**PF3D7_0927100 (Uncharacterized protein) in Plasmodium falciparum [Q8I2N8]**

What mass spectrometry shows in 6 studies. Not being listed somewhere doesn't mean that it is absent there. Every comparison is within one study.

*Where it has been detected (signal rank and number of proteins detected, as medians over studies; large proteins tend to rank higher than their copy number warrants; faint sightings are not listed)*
- stage V gametocytes [rank 260 of 2300 (1 study)]
- gametocytes [rank 560 of 4300 (1 study)]
- cultured cells [rank 820 of 3800 (2 studies, 540 to 1100)]
- cultured cells (Plasmodium falciparum with Homo sapiens) [rank 1100 of 2500 (1 study)]
- asexual blood stage (Plasmodium falciparum with Homo sapiens) [rank 3600 of 5900 (1 study)]

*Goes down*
- GD1 knockout vs wild type, day 5, in Plasmodium falciparum gametocytes in cultured human red blood cells: 1.9× (n=5)

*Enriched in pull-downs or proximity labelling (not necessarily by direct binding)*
- H3K4me2 peptide vs unmodified peptide, in histone H3 tail peptide pull-downs from nuclear extract of mixed-stage asexual Plasmodium falciparum 3D7 parasites: 41× (n=6)